Title: Rattus norvegicus Lrrc10 (leucine-rich repeat-containing 10)

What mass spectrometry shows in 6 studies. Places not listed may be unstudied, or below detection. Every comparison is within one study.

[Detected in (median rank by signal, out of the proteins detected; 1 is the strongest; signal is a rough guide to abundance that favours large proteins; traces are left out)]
heart left ventricle | rank 1600 of 3900 (1 study)
left ventricle | rank 2000 of 5400 (1 study)
heart | rank 2000 of 4600 (3 studies, 1400 to 4300)
right ventricle | rank 2400 of 5300 (1 study)
left atrium | rank 2400 of 5600 (1 study)
right atrium | rank 2600 of 5700 (1 study)

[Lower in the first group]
neonatal rat ventricular myocytes in culture | Tbx18 transduction vs GFP transduction | 2.3x (n=5)